== LacCer 18:1;O2/14:0 ==

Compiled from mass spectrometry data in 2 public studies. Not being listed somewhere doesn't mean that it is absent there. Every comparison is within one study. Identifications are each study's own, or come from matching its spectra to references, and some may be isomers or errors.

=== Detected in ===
- blood plasma (Homo sapiens): 1 study
- liver (Mus musculus): 1 study
- liver tumor (Mus musculus): 1 study